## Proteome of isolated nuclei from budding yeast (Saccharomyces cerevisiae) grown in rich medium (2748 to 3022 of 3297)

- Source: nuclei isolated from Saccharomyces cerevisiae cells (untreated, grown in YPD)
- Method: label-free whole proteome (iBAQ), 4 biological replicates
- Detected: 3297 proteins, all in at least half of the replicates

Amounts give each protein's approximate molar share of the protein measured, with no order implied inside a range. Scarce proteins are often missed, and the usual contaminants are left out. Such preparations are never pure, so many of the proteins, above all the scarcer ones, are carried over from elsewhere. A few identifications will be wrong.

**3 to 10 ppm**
General amino acid permease AGP1 (AGP1): annotated in: cell membrane; Altered inheritance of mitochondria protein 32 (AIM32); Protein AIR2 (AIR2): annotated in: nucleus; Dolichyl pyrophosphate Man9GlcNAc2 alpha-1,3-glucosyltransferase (ALG6): annotated in: endoplasmic reticulum; Magnesium transporter ALR1 (ALR1): annotated in: cell membrane; Uncharacterized protein ANR2 (ANR2): annotated in: lipid droplet; Activator of stress genes 1 (ASG1): annotated in: nucleus; Myb-like DNA-binding protein BAS1 (BAS1): annotated in: nucleus; Myosin tail region-interacting protein MTI1 (BBC1): annotated in: cytoplasm and cytoskeleton; Bromodomain-containing factor 2 (BDF2): annotated in: cytoplasm and nucleus; Bud emergence protein 1 (BEM1): annotated in: cytoplasm and cytoskeleton; SRR1-like protein BER1 (BER1): annotated in: cytoplasm and cytoskeleton; Protein BIG1 (BIG1): annotated in: endoplasmic reticulum; Bud site selection protein 27 (BUD27): annotated in: cytoplasm; Protein BUR2 (BUR2): annotated in: nucleus; Ornithine aminotransferase (CAR2): annotated in: cytoplasm; Cytochrome B translational activator CBS2 (CBS2): annotated in: mitochondrion; Mitochondrial 15S rRNA processing factor CCM1 (CCM1): annotated in: mitochondrion; Cell division control protein 1 (CDC1): annotated in: membrane; Serine/threonine-protein kinase CLA4 (CLA4); Chaotic nuclear migration protein 67 (CNM67): annotated in: cytoplasm and cytoskeleton; Conserved oligomeric Golgi complex subunit 6 (COG6): annotated in: Golgi; Peptidyl-prolyl cis-trans isomerase CYP7 (CPR7); Transcriptional regulator CRZ1 (CRZ1): annotated in: nucleus and cytoplasm; Calcium permeable stress-gated cation channel 1 (CSC1): annotated in: membrane; DNA polymerase alpha-binding protein (CTF4): annotated in: nucleus; Ubiquitin-binding protein CUE5 (CUE5): annotated in: cytoplasm; Pre-mRNA-splicing factor CWC23 (CWC23): annotated in: cytoplasm and nucleus; Sister chromatid cohesion protein DCC1 (DCC1).
Inactive diphosphatase DCS2 (DCS2): annotated in: cytoplasm and perinuclear region; Mannan endo-1,6-alpha-mannosidase DFG5 (DFG5): annotated in: cell membrane; Diphthine methyl ester synthase (DPH5): annotated in: cytoplasm; Phospholipid-transporting ATPase DRS2 (DRS2): annotated in: Golgi and endosome membrane; Shuttling pre-60S factor ECM1 (ECM1): annotated in: nucleus and nucleolus; Ethanolamine-phosphate cytidylyltransferase (ECT1): annotated in: cytoplasm and nucleus; Exocyst complex component EXO84 (EXO84): annotated in: cytoplasmic vesicle and secretory vesicle; Protein adenylyltransferase SelO, mitochondrial (FMP40): annotated in: mitochondrion; Mediator of RNA polymerase II transcription subunit 15 (GAL11): annotated in: nucleus; Glucose N-acetyltransferase 1 (GNT1): annotated in: Golgi and vacuole; GPN-loop GTPase 2 (GPN2): annotated in: cytoplasm; Translation factor GUF1, mitochondrial (GUF1): annotated in: mitochondrion; GTPase-activating protein GYP5 (GYP5): annotated in: cytoplasm and bud; GTPase-activating protein GYP8 (GYP8); Probable histone deacetylase HOS2 (HOS2): annotated in: nucleus; NAD-dependent protein deacetylase HST1 (HST1): annotated in: nucleus; Iron-sulfur cluster assembly factor IBA57, mitochondrial (IBA57): annotated in: mitochondrion; Intermediate cleaving peptidase 55 (ICP55): annotated in: nucleus and mitochondrion; Phosphatidylinositol 4,5-bisphosphate 5-phosphatase INP54 (INP54): annotated in: endoplasmic reticulum; Uncharacterized ATP-dependent helicase IRC5 (IRC5): annotated in: nucleus; Pre-mRNA-splicing factor ISY1 (ISY1): annotated in: cytoplasm and nucleus; Protein IVY1 (IVY1): annotated in: vacuole; Serine/threonine-protein kinase KIC1 (KIC1); Killer toxin-resistance protein 5 (KRE5): annotated in: endoplasmic reticulum; Mitogen-activated protein kinase KSS1 (KSS1): annotated in: nucleus and cytoplasm; Membrane-anchored lipid-binding protein LAM5 (LAM5): annotated in: endoplasmic reticulum; Signal transduction protein MDG1 (MDG1): annotated in: cell membrane; Mediator of RNA polymerase II transcription subunit 11 (MED11): annotated in: nucleus; Mediator of RNA polymerase II transcription subunit 4 (MED4): annotated in: nucleus.
Methylenetetrahydrofolate reductase 1 (MET12); Homoserine O-acetyltransferase (MET2): annotated in: cytoplasm; Protein MGA2 (MGA2): annotated in: membrane; Regulatory protein MIG1 (MIG1): annotated in: nucleus; 2-hydroxy-palmitic acid dioxygenase MPO1 (MPO1): annotated in: endoplasmic reticulum; MIOREX complex component 1 (MRX1): annotated in: mitochondrion; MIOREX complex component 9 (MRX9): annotated in: mitochondrion; Lysine--tRNA ligase, mitochondrial (MSK1): annotated in: mitochondrion; Sorting nexin MVP1 (MVP1): annotated in: cytoplasm and endosome membrane; N-terminal acetyltransferase A complex subunit NAT1 (NAT1): annotated in: cytoplasm; Protein NBA1 (NBA1): annotated in: bud neck and cytoplasm; RNA exonuclease NGL2 (NGL2): annotated in: cytoplasm and nucleus; Protein NNF2 (NNF2): annotated in: endoplasmic reticulum; ATP-dependent (S)-NAD(P)H-hydrate dehydratase (NNR2): annotated in: cytoplasm; Ectonucleotide pyrophosphatase/phosphodiesterase 1 (NPP1): annotated in: membrane; Nucleoporin NUP188 (NUP188): annotated in: nucleus and nuclear pore complex; Nucleoporin NUP53 (NUP53): annotated in: nucleus and nuclear pore complex; Oleate-activated transcription factor 1 (OAF1): annotated in: nucleus; PAB1-binding protein 2 (PBP2): annotated in: nucleus; Sister chromatid cohesion protein PDS5 (PDS5): annotated in: nucleus; Mitochondrial COX1 translation regulator PET309 (PET309): annotated in: mitochondrion; Peroxisomal membrane protein PEX14 (PEX14): annotated in: peroxisome; Palmitoyltransferase PFA4 (PFA4): annotated in: endoplasmic reticulum; Phosphoglucomutase 2 (PGM2): annotated in: cytoplasm; Cyclin-dependent protein kinase PHO85 (PHO85): annotated in: cytoplasm and nucleus; Inorganic phosphate transporter PHO87 (PHO87): annotated in: membrane; RNA-binding protein PIN4 (PIN4): annotated in: cytoplasm; Lysophospholipase 2 (PLB2): annotated in: secreted and cell wall; Pre-mRNA leakage protein 1 (PML1): annotated in: cytoplasm and nucleus.
Peptide-N(4)-(N-acetyl-beta-glucosaminyl)asparagine amidase (PNG1): annotated in: cytoplasm and nucleus; DNA polymerase delta catalytic subunit (POL3): annotated in: nucleus; Poly(A) ribonuclease POP2 (POP2): annotated in: cytoplasm and nucleus; tRNA wybutosine-synthesizing protein 4 (PPM2): annotated in: cytoplasm and mitochondrion; Endopolyphosphatase (PPN1): annotated in: vacuole and cytoplasm; DNA replication complex GINS protein PSF1 (PSF1): annotated in: nucleus; RING finger protein PSH1 (PSH1): annotated in: nucleus; Serine/threonine-protein phosphatase 4 regulatory subunit 3 (PSY2): annotated in: nucleus; Multisubstrate pseudouridine synthase 7 (PUS7): annotated in: nucleus and cytoplasm; Checkpoint protein RAD24 (RAD24): annotated in: nucleus; Dehydrodolichyl diphosphate synthase complex subunit RER2 (RER2): annotated in: endoplasmic reticulum; RFX-like DNA-binding protein RFX1 (RFX1); Mediator of RNA polymerase II transcription subunit 14 (RGR1): annotated in: nucleus; Bifunctional protein RIB2 (RIB2): annotated in: cytoplasm; Serine/threonine-protein kinase RIM15 (RIM15): annotated in: cytoplasm and nucleus; Ribosomal lysine N-methyltransferase 3 (RKM3): annotated in: nucleus; mRNA 3'-end-processing protein RNA14 (RNA14): annotated in: nucleus and cytoplasm; Ribonucleoside-diphosphate reductase large chain 2 (RNR3): annotated in: cytoplasm; Ribonuclease 3 (RNT1); RQC trigger complex subunit RQT4 (RQT4): annotated in: cytoplasm and cytosol; Required for respiratory growth protein 7, mitochondrial (RRG7): annotated in: mitochondrion; RNA polymerase I-specific transcription initiation factor RRN6 (RRN6): annotated in: cytoplasm and nucleus; RNA polymerase I-specific transcription initiation factor RRN7 (RRN7): annotated in: nucleus and nucleolus; Exosome complex component RRP43 (RRP43): annotated in: cytoplasm and nucleus; Regulator of rDNA transcription protein 14 (RRT14): annotated in: nucleus and nucleolus; Diphthine methyltransferase (RRT2): annotated in: cytoplasm and endosome; Chromatin structure-remodeling complex subunit RSC1 (RSC1): annotated in: nucleus; Regulator of Ty1 transposition protein 107 (RTT107): annotated in: nucleus; Truncated non-functional calcium-binding mitochondrial carrier SAL1-1 (SAL1): annotated in: mitochondrion.
Protein SCD5 (SCD5): annotated in: membrane; Serine/threonine-protein kinase SCH9 (SCH9); Glycerol-3-phosphate O-acyltransferase 1 (SCT1): annotated in: endoplasmic reticulum; Protein SDS23 (SDS23): annotated in: cytoplasm and nucleus; Protein transport protein SEC39 (SEC39): annotated in: endoplasmic reticulum; Protein transport protein SFT1 (SFT1): annotated in: Golgi; Regulatory protein SIR4 (SIR4): annotated in: nucleus; Antiviral helicase SKI2 (SKI2): annotated in: cytoplasm; U1 small nuclear ribonucleoprotein component SNU71 (SNU71): annotated in: cytoplasm and nucleus; 6-phosphogluconolactonase 3 (SOL3): annotated in: cytoplasm and nucleus; Kinetochore protein SPC24 (SPC24): annotated in: nucleus and chromosome; Protein SPT2 (SPT2): annotated in: nucleus; Mediator of RNA polymerase II transcription subunit 21 (SRB7): annotated in: nucleus; L-threo-3-hydroxyaspartate ammonia-lyase (SRY1); Heat shock protein homolog SSE2 (SSE2); Ribosome biogenesis protein SSF2 (SSF2): annotated in: nucleus and nucleolus; Dipeptidyl aminopeptidase A (STE13): annotated in: vacuole; Protein SYG1 (SYG1): annotated in: cell membrane; Syntaxin-8 (SYN8): annotated in: endosome membrane; Transcription initiation factor TFIID subunit 2 (TAF2): annotated in: nucleus; Serine/threonine-protein kinase TDA1 (TDA1): annotated in: cytoplasm and nucleus; Probable ATP-dependent kinase TDA10 (TDA10): annotated in: cytoplasm and nucleus; Ty transcription activator TEC1 (TEC1): annotated in: nucleus; Transcription factor tau 131 kDa subunit (TFC4): annotated in: nucleus; Sterol esterase TGL1 (TGL1): annotated in: lipid droplet and membrane; Triacylglycerol lipase 3 (TGL3): annotated in: lipid droplet; Protein transport protein TIP20 (TIP20): annotated in: endoplasmic reticulum; Type 2A phosphatase activator TIP41 (TIP41): annotated in: cytoplasm and nucleus; Transmembrane 9 superfamily member 3 (TMN3): annotated in: Golgi.
Transcriptional regulatory protein TOD6 (TOD6): annotated in: cytoplasm and nucleus; Topoisomerase 1-associated factor 1 (TOF1): annotated in: nucleus; Trehalose synthase complex regulatory subunit TPS3 (TPS3): annotated in: cytoplasm; SAGA complex/NuA4 acetyltransferase complex subunit TRA1 (TRA1): annotated in: nucleus; tRNA (uracil-O(2)-)-methyltransferase (TRM44): annotated in: cytoplasm; Transposon Ty1-PL Gag-Pol polyprotein (TY1B-PL/TY1B-LR2): annotated in: cytoplasm and nucleus; Transposon Ty1-PR2 Gag-Pol polyprotein (TY1B-PR2): annotated in: cytoplasm and nucleus; Prephenate dehydrogenase [NADP(+)] (TYR1); Ubiquitin carboxyl-terminal hydrolase 12 (UBP12); Vacuole morphology and inheritance protein 14 (VAC14): annotated in: vacuole; Vacuolar basic amino acid transporter 4 (VBA4): annotated in: vacuole; VPS4-associated protein 1 (VFA1): annotated in: cytoplasm and endosome; GID complex subunit 1 (VID30): annotated in: nucleus and cytoplasm; Protein virilizer (VIR1): annotated in: cytoplasm and nucleus; Low affinity vacuolar monovalent cation/H(+) antiporter (VNX1): annotated in: vacuole; Vacuolar protein sorting-associated protein 41 (VPS41): annotated in: vacuole; Vacuolar protein sorting-associated protein 75 (VPS75): annotated in: nucleus; Vacuolar protein sorting-associated protein 9 (VPS9): annotated in: cytoplasm; Condensin complex subunit 1 (YCS4): annotated in: nucleus and chromosome; FAS1 domain-containing protein YDR262W (YDR262W): annotated in: vacuole; Uncharacterized protein YDR476C (YDR476C): annotated in: endoplasmic reticulum; Uncharacterized protein YEL043W (YEL043W); Uncharacterized mitochondrial carrier YFR045W (YFR045W): annotated in: mitochondrion; Protein IMPACT homolog (YIH1): annotated in: cytoplasm and nucleus; Probable dipeptidyl peptidase 3 (YOL057W): annotated in: cytoplasm; UPF0651 protein YPL107W, mitochondrial (YPL107W): annotated in: mitochondrion; WD repeat-containing protein YPL247C (YPL247C): annotated in: cytoplasm and nucleus; Cargo-transport protein YPP1 (YPP1): annotated in: cytoplasmic granule and cell membrane; Uncharacterized mitochondrial carrier YPR011C (YPR011C): annotated in: mitochondrion.
RNA annealing protein YRA2 (YRA2): annotated in: nucleus; Membrane-anchored lipid-binding protein YSP2 (YSP2): annotated in: mitochondrion and endoplasmic reticulum; Ubiquitin carboxyl-terminal hydrolase YUH1 (YUH1); Probable mannosyltransferase YUR1 (YUR1/KTR2): annotated in: Golgi.

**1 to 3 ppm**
Alcohol dehydrogenase 4 (ADH4): annotated in: mitochondrion; Actin-related protein 2/3 complex subunit 1 (ARC40): annotated in: cytoplasm and cytoskeleton; Cysteine protease ATG4 (ATG4): annotated in: cytoplasm and nucleus; (R,R)-butanediol dehydrogenase (BDH1): annotated in: cytoplasm; Protein BNI4 (BNI4); F-actin capping regulator BSP1 (BSP1): annotated in: cytoplasm and cytoskeleton; Serine/threonine-protein kinase CBK1 (CBK1); Citrate synthase, peroxisomal (CIT2): annotated in: cytoplasm and peroxisome; Conserved oligomeric Golgi complex subunit 1 (COG1): annotated in: Golgi; Conserved oligomeric Golgi complex subunit 4 (COG4): annotated in: Golgi; Cold sensitive U2 snRNA suppressor 1 (CUS1): annotated in: nucleus; Dol-P-Glc:Glc(2)Man(9)GlcNAc(2)-PP-Dol alpha-1,2-glucosyltransferase (DIE2): annotated in: endoplasmic reticulum; Exosome complex exonuclease DIS3 (DIS3): annotated in: cytoplasm and mitochondrion; Protein ECM25 (ECM25): annotated in: cytoplasm; Elongator complex protein 2 (ELP2): annotated in: cytoplasm and nucleus; Protein FMP23, mitochondrial (FMP23): annotated in: mitochondrion; Peroxisomal hydratase-dehydrogenase-epimerase (FOX2): annotated in: peroxisome; GPI mannosyltransferase 3 (GPI10): annotated in: endoplasmic reticulum; GTPase-activating protein GYP6 (GYP6): annotated in: cytoplasm; Protein HIR2 (HIR2): annotated in: nucleus and chromosome; Histone promoter control protein 2 (HPC2): annotated in: nucleus and chromosome; Protein arginine N-methyltransferase HSL7 (HSL7): annotated in: bud neck; Homocysteine/cysteine synthase (HSU1): annotated in: cytoplasm; Protein ICE2 (ICE2): annotated in: endoplasmic reticulum.
Serine/threonine-protein kinase KIN2 (KIN2): annotated in: cytoplasm and cell membrane; Metal-binding activator 1 (MAC1): annotated in: nucleus; N-terminal acetyltransferase B complex subunit MDM20 (MDM20): annotated in: cytoplasm; Monoacylglycerol lipase (MGL2); DBF2 kinase activator protein MOB1 (MOB1): annotated in: cytoplasm and nucleus; Methionine--tRNA ligase, mitochondrial (MSM1): annotated in: mitochondrion; Zinc finger protein MSN2 (MSN2): annotated in: cytoplasm and nucleus; Multicopy suppressor of SEC21 protein 28 (MST28/MST27): annotated in: endoplasmic reticulum and Golgi; Maintenance of telomere capping protein 5 (MTC5): annotated in: vacuole; Protein NAM8 (NAM8); Cytoplasmic tRNA 2-thiolation protein 2 (NCS2): annotated in: cytoplasm; Nitrogen permease reactivator protein (NPR1): annotated in: cytoplasm; Non-structural maintenance of chromosome element 3 (NSE3): annotated in: nucleus and cytoplasm; Nucleoporin NUP1 (NUP1): annotated in: nucleus and nuclear pore complex; Mediator of RNA polymerase II transcription subunit 5 (NUT1): annotated in: nucleus; MAP kinase kinase PBS2 (PBS2): annotated in: cytoplasm; Syntaxin PEP12 (PEP12): annotated in: membrane; Vacuolar membrane protein PEP3 (PEP3): annotated in: vacuole; 6-phosphofructo-2-kinase 1 (PFK26); Low-affinity phosphate transporter PHO90 (PHO90): annotated in: membrane; Protein interacting with Hsp90 1 (PIH1): annotated in: cytoplasm and nucleus; Calcium-transporting ATPase 2 (PMC1): annotated in: vacuole; DNA polymerase delta subunit 3 (POL32): annotated in: nucleus; Pre-mRNA-processing protein PRP40 (PRP40): annotated in: nucleus.
Serine/threonine-protein kinase PSK2 (PSK2): annotated in: cytoplasm; Protein PSP1 (PSP1): annotated in: cytoplasm and mitochondrion; DNA repair protein RAD16 (RAD16): annotated in: nucleus; pH-response regulator protein palA/RIM20 (RIM20): annotated in: cytoplasm and nucleus; Serine/threonine-protein kinase RIO1 (RIO1): annotated in: cytoplasm; UBA domain-containing protein RUP1 (RUP1): annotated in: cytoplasm and nucleus; SIT4-associating protein SAP185 (SAP185); Steryl acetyl hydrolase 1 (SAY1): annotated in: endoplasmic reticulum; Exocyst complex component SEC8 (SEC8): annotated in: cytoplasm and cell membrane; Eisosome protein SEG1 (SEG1): annotated in: cell membrane; Helicase SEN1 (SEN1): annotated in: nucleus; Flocculation suppression protein (SFL1): annotated in: nucleus; Transcription factor SFP1 (SFP1): annotated in: cytoplasm and nucleus; SIR4-interacting protein SIF2 (SIF2): annotated in: nucleus; E3 SUMO-protein ligase SIZ1 (SIZ1): annotated in: cytoplasm and nucleus; Superkiller protein 3 (SKI3): annotated in: cytoplasm and nucleus; tRNA-dihydrouridine(20) synthase [NAD(P)+] (SMM1): annotated in: cytoplasm and nucleus; 23 kDa U4/U6.U5 small nuclear ribonucleoprotein component (SNU23): annotated in: nucleus; Kinetochore protein SPC25 (SPC25): annotated in: nucleus and chromosome; Mediator of RNA polymerase II transcription subunit 12 (SRB8): annotated in: nucleus; Protein STB5 (STB5): annotated in: nucleus; Phosphatidylinositol 4-kinase STT4 (STT4); SWI/SNF global transcription activator complex subunit SWP82 (SWP82): annotated in: nucleus; Pre-mRNA-splicing factor SYF1 (SYF1): annotated in: nucleus.
Peroxisomal acyl-coenzyme A thioester hydrolase 1 (TES1): annotated in: peroxisome; General transcription and DNA repair factor IIH subunit TFB6 (TFB6): annotated in: cytoplasm and nucleus; Polyamine transporter 4 (TPO4): annotated in: cell membrane; tRNA (uracil(54)-C(5))-methyltransferase (TRM2); Ribonuclease Z (TRZ1): annotated in: cytoplasm and nucleus; Ribosome biogenesis protein TSR1 (TSR1): annotated in: cytoplasm and nucleus; 18S rRNA aminocarboxypropyltransferase (TSR3): annotated in: cytoplasm and nucleus; Transposon Ty1-MR2 Gag-Pol polyprotein (TY1B-MR2): annotated in: cytoplasm and nucleus; Ubiquitin-conjugating enzyme E2-24 kDa (UBC8): annotated in: cytoplasm; Ubiquitin carboxyl-terminal hydrolase 16 (UBP16); Ubiquitin carboxyl-terminal hydrolase 8 (UBP8): annotated in: nucleus; Transcriptional activator protein UGA3 (UGA3): annotated in: nucleus; Transcriptional regulatory protein UME6 (UME6): annotated in: nucleus; Syntaxin VAM3 (VAM3): annotated in: vacuole; Vacuolar morphogenesis protein 7 (VAM7): annotated in: vacuole; Vacuolar protein sorting-associated protein 35 (VPS35): annotated in: membrane; Vacuolar protein sorting-associated protein 45 (VPS45): annotated in: cytoplasm and vacuole; Protein WHI4 (WHI4): annotated in: cytoplasm; Uncharacterized protein YBL086C (YBL086C); Sterol esterase 2 (YEH2): annotated in: cell membrane; Uncharacterized protein YJL133C-A (YJL133C-A): annotated in: mitochondrion; Splicing factor YJU2 (YJU2): annotated in: nucleus; FAS1 domain-containing protein YLR001C (YLR001C): annotated in: vacuole; Uncharacterized protein YLR460C (YLR460C).
Homeobox protein YOX1 (YOX1): annotated in: nucleus.